**Schizosaccharomyces pombe DNA polymerase alpha catalytic subunit (pol1)**

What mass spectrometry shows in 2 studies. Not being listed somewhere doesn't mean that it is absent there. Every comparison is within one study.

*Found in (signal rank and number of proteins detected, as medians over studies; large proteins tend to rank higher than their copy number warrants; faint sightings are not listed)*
• cultured cells  no. 2000 of 3600 (1 study)

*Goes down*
• phosphate-free medium for 12 h vs before starvation, in Schizosaccharomyces pombe whole-cell lysates: 1.4x
• phosphate-free medium for 24 h vs before starvation, in Schizosaccharomyces pombe whole-cell lysates: 1.7x